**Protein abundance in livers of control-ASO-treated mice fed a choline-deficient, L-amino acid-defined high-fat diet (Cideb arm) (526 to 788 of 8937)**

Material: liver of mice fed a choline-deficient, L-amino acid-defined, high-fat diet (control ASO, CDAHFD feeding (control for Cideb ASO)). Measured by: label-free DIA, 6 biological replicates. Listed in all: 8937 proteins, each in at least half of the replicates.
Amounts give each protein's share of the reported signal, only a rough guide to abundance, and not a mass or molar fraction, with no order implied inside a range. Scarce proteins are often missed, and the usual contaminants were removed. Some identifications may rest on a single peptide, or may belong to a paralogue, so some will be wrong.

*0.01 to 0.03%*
gene name	accession	name
Aars1	Q8BGQ7	Alanine--tRNA ligase, cytoplasmic
Acad11	Q80XL6	Acyl-CoA dehydrogenase family member 11
Acbd5	Q5XG73	Acyl-CoA-binding domain-containing protein 5
Acly	Q91V92	ATP-citrate synthase
Acot3/Acot6/Acot4/…	Q9QYR7	Acyl-coenzyme A thioesterase 3
Acp1	Q9D358	Low molecular weight phosphotyrosine protein phosphatase
Acp5	Q05117	Tartrate-resistant acid phosphatase type 5
Acsm5	Q8BGA8	Acyl-coenzyme A synthetase ACSM5, mitochondrial
Actn1	Q7TPR4	Alpha-actinin-1
Acy3	Q91XE4	N-acyl-aromatic-L-amino acid amidohydrolase (carboxylate-forming)
Adi1	Q99JT9	Acireductone dioxygenase
Agl	F8VPN4	Glycogen debranching enzyme
Agpat3	Q9D517	1-acyl-sn-glycerol-3-phosphate acyltransferase gamma
Ahsg	P29699	Alpha-2-HS-glycoprotein
Akr1b1	P45376	Aldo-keto reductase family 1 member B1
Akr1c19	G3X9Y6	Aldo-keto reductase family 1, member C19
Akr1d1	Q8VCX1	Aldo-keto reductase family 1 member D1
Aldh1b1	Q9CZS1	Aldehyde dehydrogenase X, mitochondrial
Amacr	O09174	Alpha-methylacyl-CoA racemase
Amdhd1	Q9DBA8	Probable imidazolonepropionase
Anxa2	P07356	Annexin A2
Ap1b1	O35643	AP-1 complex subunit beta-1
Ap2b1/Ap1b1	Q9DBG3	AP-2 complex subunit beta
Apob	E9Q414	Apolipoprotein B-100
Aqp9	Q9JJJ3	Aquaporin-9
Arcn1	Q5XJY5	Coatomer subunit delta
Arf4	P61750	ADP-ribosylation factor 4
Arf6	P62331	ADP-ribosylation factor 6
Arhgdia	Q99PT1	Rho GDP-dissociation inhibitor 1
Arpc2	Q9CVB6	Actin-related protein 2/3 complex subunit 2
Arpc5	Q9CPW4	Actin-related protein 2/3 complex subunit 5
Asgr1	P34927	Asialoglycoprotein receptor 1
Atp11c	Q9QZW0	Phospholipid-transporting ATPase 11C
Atp1b1	P14094	Sodium/potassium-transporting ATPase subunit beta-1
B2m	P01887	Beta-2-microglobulin
Baat	Q91X34	Bile acid-CoA:amino acid N-acyltransferase
Bcap31	Q61335	B-cell receptor-associated protein 31
Bckdha	P50136	2-oxoisovalerate dehydrogenase subunit alpha, mitochondrial
Blmh	Q8R016	Bleomycin hydrolase
Bsg	P18572	Basigin
C1qbp	O35658	Complement component 1 Q subcomponent-binding protein, mitochondrial
Ca2	P00920	Carbonic anhydrase 2
Cald1	E9QA15	Caldesmon 1
Calu	O35887	Calumenin
Capza2	P47754	F-actin-capping protein subunit alpha-2
Capzb	P47757	F-actin-capping protein subunit beta
Cct2	P80314	T-complex protein 1 subunit beta
Cct3	P80318	T-complex protein 1 subunit gamma
Cct4	P80315	T-complex protein 1 subunit delta
Cct5	P80316	T-complex protein 1 subunit epsilon
Cct6a	P80317	T-complex protein 1 subunit zeta
Cept1	Q8BGS7	Choline/ethanolaminephosphotransferase 1
Cers2	Q924Z4	Ceramide synthase 2
Ces2f	Q08ED5	Carboxylic ester hydrolase
Ces2g	E9PV38	Carboxylic ester hydrolase
Chdh	Q8BJ64	Choline dehydrogenase, mitochondrial
Clta	O08585	Clathrin light chain A
Clybl	Q8R4N0	Citramalyl-CoA lyase, mitochondrial
Cmbl	Q8R1G2	Carboxymethylenebutenolidase homolog
Cndp2	Q9D1A2	Cytosolic non-specific dipeptidase
Cnpy2	Q9QXT0	Protein canopy homolog 2
Coasy	Q9DBL7	Bifunctional coenzyme A synthase
Col1a2	Q01149	Collagen alpha-2(I) chain
Copb1	Q9JIF7	Coatomer subunit beta
Cpox	P36552	Oxygen-dependent coproporphyrinogen-III oxidase, mitochondrial
Cpt1a	P97742	Carnitine O-palmitoyltransferase 1, liver isoform
Cyc1	Q9D0M3	Cytochrome c1, heme protein, mitochondrial
Cyp2c39/Cyp2c29	P56656	Cytochrome P450 2C39
Cyp2c67	Q569X9	Cytochrome P450, family 2, subfamily c, polypeptide 67
Cyp2c70	Q91W64	Cytochrome P450 2C70
Cyp2d22	Q9JKY7	Cytochrome P450
Cyp3a11	Q64459	Cytochrome P450 3A11
Cyp4a12a	Q91WL5	Cytochrome P450 4A12A
Cyp4f14	Q9EP75	Leukotriene-B4 omega-hydroxylase 3
Cyp51a1	Q8K0C4	Lanosterol 14-alpha demethylase
Cyp7b1	Q60991	Cytochrome P450 7B1
Cyp8b1	O88962	7-alpha-hydroxycholest-4-en-3-one 12-alpha-hydroxylase
D1Pas1/Ddx3y/Ddx3x	P16381	Putative ATP-dependent RNA helicase Pl10
Dars1	Q922B2	Aspartate--tRNA ligase, cytoplasmic
Dbt	P53395	Lipoamide acyltransferase component of branched-chain alpha-keto acid dehydrogenase complex, mitochondrial
Ddah1	Q9CWS0	N(G),N(G)-dimethylarginine dimethylaminohydrolase 1
Ddx39b	Q9Z1N5	Spliceosome RNA helicase Ddx39b
Decr2	Q9WV68	Peroxisomal 2,4-dienoyl-CoA reductase [(3E)-enoyl-CoA-producing]
Dnaja3	Q99M87	DnaJ homolog subfamily A member 3, mitochondrial
Dnajc3	Q91YW3	DnaJ homolog subfamily C member 3
Dnpep	Q9Z2W0	Aspartyl aminopeptidase
Dpp4	P28843	Dipeptidyl peptidase 4
Dpyd	Q8CHR6	Dihydropyrimidine dehydrogenase [NADP(+)]
Ebp	P70245	3-beta-hydroxysteroid-Delta(8),Delta(7)-isomerase
Ech1	O35459	Delta(3,5)-Delta(2,4)-dienoyl-CoA isomerase, mitochondrial
Echdc1	Q9D9V3	Ethylmalonyl-CoA decarboxylase
Eci2	Q9WUR2	Enoyl-CoA delta isomerase 2
Ehd3/Ehd4	Q9QXY6	EH domain-containing protein 3
Eif4b	Q8BGD9	Eukaryotic translation initiation factor 4B
Eif4h	Q9WUK2	Eukaryotic translation initiation factor 4H
Endog	O08600	Endonuclease G, mitochondrial
Entpd5	Q9WUZ9	Ectonucleoside triphosphate diphosphohydrolase 5
Eprs1	Q8CGC7	Bifunctional glutamate/proline--tRNA ligase
Erap1	Q9EQH2	Endoplasmic reticulum aminopeptidase 1
Erp29	P57759	Endoplasmic reticulum resident protein 29
Erp44	Q9D1Q6	Endoplasmic reticulum resident protein 44
Ewsr1	Q61545	RNA-binding protein EWS
Fabp4	P04117	Fatty acid-binding protein, adipocyte
Fasn	P19096	Fatty acid synthase
Fbl	P35550	rRNA 2'-O-methyltransferase fibrillarin
Fdps	Q920E5	Farnesyl pyrophosphate synthase
Fgg	Q8VCM7	Fibrinogen gamma chain
Fkbp1a	P26883	Peptidyl-prolyl cis-trans isomerase FKBP1A
Flnb	Q80X90	Filamin-B
Galk1	Q9R0N0	Galactokinase
Gbe1	Q9D6Y9	1,4-alpha-glucan-branching enzyme
Gchfr	P99025	GTP cyclohydrolase 1 feedback regulatory protein
Gcsh	Q91WK5	Glycine cleavage system H protein, mitochondrial
Gjb1	P28230	Gap junction beta-1 protein
Gk	Q64516	Glycerol kinase
Gm2a	Q60648	Ganglioside GM2 activator
Gnai2	P08752	Guanine nucleotide-binding protein G(i) subunit alpha-2
Gnb2	P62880	Guanine nucleotide-binding protein G(I)/G(S)/G(T) subunit beta-2
Gpt2	Q8BGT5	Alanine aminotransferase 2
Gpx4	O70325	Phospholipid hydroperoxide glutathione peroxidase GPX4
Grpel1	Q99LP6	GrpE protein homolog 1, mitochondrial
Gstm3	P19639	Glutathione S-transferase Mu 3
Gstm6	O35660	Glutathione S-transferase Mu 6
H2-K1	P01901	H-2 class I histocompatibility antigen, K-B alpha chain
H2-Q10	P01898	H-2 class I histocompatibility antigen, Q10 alpha chain
Hal	P35492	Histidine ammonia-lyase
Hdhd3	Q9CYW4	Haloacid dehalogenase-like hydrolase domain-containing protein 3
Hint2	Q9D0S9	Adenosine 5'-monophosphoramidase HINT2
Hm13	Q9D8V0	Signal peptide peptidase
Hnrnpc	Q9Z204	Heterogeneous nuclear ribonucleoproteins C1/C2
Hsd17b11	Q9EQ06	Estradiol 17-beta-dehydrogenase 11
Hsd17b12	O70503	Very-long-chain 3-oxoacyl-CoA reductase
Hsd3b2/Hsd3b3	P26149	3 beta-hydroxysteroid dehydrogenase/Delta 5-->4-isomerase type 2
Hsd3b5	Q61694	NADPH-dependent 3-keto-steroid reductase Hsd3b5
Hspa4	Q61316	Heat shock 70 kDa protein 4
Idi1	P58044	Isopentenyl-diphosphate Delta-isomerase 1
Ifi47	Q61635	GTP-binding protein
Iigp1	Q9QZ85	Interferon-inducible GTPase 1
Immt	Q8CAQ8	MICOS complex subunit Mic60
Isg15	Q64339	Ubiquitin-like protein ISG15
Isoc2a	P85094	Isochorismatase domain-containing protein 2A
Iyd	Q9DCX8	Iodotyrosine deiodinase 1
Kyat1	Q8BTY1	Kynurenine--oxoglutarate transaminase 1
Lamp1	P11438	Lysosome-associated membrane glycoprotein 1
Lamp2	P17047	Lysosome-associated membrane glycoprotein 2
Lcn2	P11672	Neutrophil gelatinase-associated lipocalin
Ldhd	Q7TNG8	Probable D-lactate dehydrogenase, mitochondrial
Lman1	Q9D0F3	Protein ERGIC-53
Lman2	Q9DBH5	Vesicular integral-membrane protein VIP36
Lmna	P48678	Prelamin-A/C
Lonp1	Q8CGK3	Lon protease homolog, mitochondrial
Macroh2a1	Q9QZQ8	Core histone macro-H2A.1
Mal2	Q8BI08	Protein MAL2
Manf	Q9CXI5	Mesencephalic astrocyte-derived neurotrophic factor
Mat2a	Q3THS6	S-adenosylmethionine synthase isoform type-2
Mif	P34884	Macrophage migration inhibitory factor
Mpst	Q99J99	3-mercaptopyruvate sulfurtransferase
Mrpl12	Q9DB15	Large ribosomal subunit protein bL12m
Mtarc1	Q9CW42	Mitochondrial amidoxime-reducing component 1
Myl12b	Q3THE2	Myosin regulatory light chain 12B
Myl9	Q9CQ19	Myosin regulatory light polypeptide 9
Naga	Q9QWR8	Alpha-N-acetylgalactosaminidase
Nampt	Q99KQ4	Nicotinamide phosphoribosyltransferase
Nans	Q99J77	N-acetylneuraminate-9-phosphate synthase
Ncl	P09405	Nucleolin
Ndufa13	Q9ERS2	NADH dehydrogenase [ubiquinone] 1 alpha subcomplex subunit 13
Ndufa4	Q62425	Cytochrome c oxidase subunit NDUFA4
Ndufa9	Q9DC69	NADH dehydrogenase [ubiquinone] 1 alpha subcomplex subunit 9, mitochondrial
Ndufb3	Q9CQZ6	NADH dehydrogenase [ubiquinone] 1 beta subcomplex subunit 3
Ndufb7	Q9CR61	NADH dehydrogenase [ubiquinone] 1 beta subcomplex subunit 7
Ndufb8	Q9D6J5	NADH dehydrogenase [ubiquinone] 1 beta subcomplex subunit 8, mitochondrial
Ndufb9	Q9CQJ8	NADH dehydrogenase [ubiquinone] 1 beta subcomplex subunit 9
Ndufs3	Q9DCT2	NADH dehydrogenase [ubiquinone] iron-sulfur protein 3, mitochondrial
Ndufs4	Q9CXZ1	NADH dehydrogenase [ubiquinone] iron-sulfur protein 4, mitochondrial
Ndufs8	Q8K3J1	NADH dehydrogenase [ubiquinone] iron-sulfur protein 8, mitochondrial
Ndufv1	Q91YT0	NADH dehydrogenase [ubiquinone] flavoprotein 1, mitochondrial
Nucb1	Q02819	Nucleobindin-1
Ogdh	Q60597	2-oxoglutarate dehydrogenase complex component E1
Pa2g4	P50580	Proliferation-associated protein 2G4
Papss2	O88428	Bifunctional 3'-phosphoadenosine 5'-phosphosulfate synthase 2
Pcca	Q91ZA3	Propionyl-CoA carboxylase alpha chain, mitochondrial
Pccb	Q99MN9	Propionyl-CoA carboxylase beta chain, mitochondrial
Pcyt2	Q922E4	Ethanolamine-phosphate cytidylyltransferase
Pm20d1	Q8C165	N-fatty-acyl-amino acid synthase/hydrolase PM20D1
Pon1	P52430	Serum paraoxonase/arylesterase 1
Ppp2r1a	Q76MZ3	Serine/threonine-protein phosphatase 2A 65 kDa regulatory subunit A alpha isoform
Prdx2	Q61171	Peroxiredoxin-2
Preb	Q9WUQ2	Guanine nucleotide-exchange factor SEC12
Prodh	Q9WU79	Proline dehydrogenase 1, mitochondrial
Psma2	P49722	Proteasome subunit alpha type-2
Psma3	O70435	Proteasome subunit alpha type-3
Psma5	Q9Z2U1	Proteasome subunit alpha type-5
Psmb1	O09061	Proteasome subunit beta type-1
Psmb2	Q9R1P3	Proteasome subunit beta type-2
Psmc4	P54775	26S proteasome regulatory subunit 6B
Psmc5	P62196	26S proteasome regulatory subunit 8
Psmd11	Q8BG32	26S proteasome non-ATPase regulatory subunit 11
Psmd14	O35593	26S proteasome non-ATPase regulatory subunit 14
Psme2	P97372	Proteasome activator complex subunit 2
Ptbp1	P17225	Polypyrimidine tract-binding protein 1
Pter	Q60866	N-acetyltaurine hydrolase
Ptges3	Q9R0Q7	Prostaglandin E synthase 3
Rab10	P61027	Ras-related protein Rab-10
Rab11b/Rab11a	P46638	Ras-related protein Rab-11B
Rab5c/Rab5b/Rab5a	P35278	Ras-related protein Rab-5C
Rac1/Rac2/Rac3	P63001	Ras-related C3 botulinum toxin substrate 1
Rad23b	P54728	UV excision repair protein RAD23 homolog B
Rap1a/Rap1b	P62835	Ras-related protein Rap-1A
Rhoa/Rhoc	Q9QUI0	Transforming protein RhoA
Rnh1	Q91VI7	Ribonuclease inhibitor
Rpl15	Q9CZM2	Large ribosomal subunit protein eL15
Rpl18a	P62717	Large ribosomal subunit protein eL20
Rpl3/Rpl3l	P27659	Large ribosomal subunit protein uL3
Rps20	P60867	Small ribosomal subunit protein uS10
Rps27l	Q6ZWY3	Small ribosomal subunit protein eS27-like
Rps6	P62754	Small ribosomal subunit protein eS6
Rrbp1	Q99PL5	Ribosome-binding protein 1
S100a9	P31725	Protein S100-A9
Sec22b	O08547	Vesicle-trafficking protein SEC22b
Sec23a	Q01405	Protein transport protein Sec23A
Sec31a	Q3UPL0	Protein transport protein Sec31A
Sec61a2/Sec61a1	Q9JLR1	Protein transport protein Sec61 subunit alpha isoform 2
Serbp1	Q9CY58	SERPINE1 mRNA-binding protein 1
Sfxn1	Q99JR1	Sideroflexin-1
Sh3bgrl	Q9JJU8	Adapter Sh3bgrl
Slc25a11	Q9CR62	Mitochondrial 2-oxoglutarate/malate carrier protein
Slc25a15	Q9WVD5	Mitochondrial ornithine transporter 1
Slc25a20	Q9Z2Z6	Mitochondrial carnitine/acylcarnitine carrier protein
Slc2a2	P14246	Solute carrier family 2, facilitated glucose transporter member 2
Slco1a1/Slco1a4/Slco1a5	Q9QXZ6	Solute carrier organic anion transporter family member 1A1
Snrpe	P62305	Small nuclear ribonucleoprotein E
Spcs1	Q9D958	Signal peptidase complex subunit 1
Srm	Q64674	Spermidine synthase
Srsf3	P84104	Serine/arginine-rich splicing factor 3
Srsf4	Q8VE97	Serine/arginine-rich splicing factor 4
Stt3a	P46978	Dolichyl-diphosphooligosaccharide--protein glycosyltransferase subunit STT3A
Sumo2/Sumo3	P61957	Small ubiquitin-related modifier 2
Suox	Q8R086	Sulfite oxidase, mitochondrial
Tcp1	P11983	T-complex protein 1 subunit alpha
Tdo2	P48776	Tryptophan 2,3-dioxygenase
Timm13	P62075	Mitochondrial import inner membrane translocase subunit Tim13
Timm8a1	Q9WVA2	Mitochondrial import inner membrane translocase subunit Tim8 A
Tmed2	Q9R0Q3	Transmembrane emp24 domain-containing protein 2
Tmed5	Q9CXE7	Transmembrane emp24 domain-containing protein 5
Tpm2	P58774	Tropomyosin beta chain
Tpt1	P63028	Translationally-controlled tumor protein
Trap1	Q9CQN1	Heat shock protein 75 kDa, mitochondrial
Ttc38	A3KMP2	Tetratricopeptide repeat protein 38
Ttpa	Q8BWP5	Alpha-tocopherol transfer protein
Ttr	P07309	Transthyretin
Txnl1	Q8CDN6	Thioredoxin-like protein 1
Txnrd1	Q9JMH6	Thioredoxin reductase 1, cytoplasmic
Ube2n	P61089	Ubiquitin-conjugating enzyme E2 N
Ube2v2/Ube2v1	Q9D2M8	Ubiquitin-conjugating enzyme E2 variant 2
Ugt1a6b	K9J7B2	UDP-glucuronosyltransferase
Ugt1a9	Q62452	UDP-glucuronosyltransferase 1A9
Vcl	Q64727	Vinculin
Vkorc1	Q9CRC0	Vitamin K epoxide reductase complex subunit 1
Vwa8	Q8CC88	von Willebrand factor A domain-containing protein 8
Xdh	Q00519	Xanthine dehydrogenase/oxidase
Xylb	Q3TNA1	Xylulose kinase
Ywhab	Q9CQV8	14-3-3 protein beta/alpha
Ywhah	P68510	14-3-3 protein eta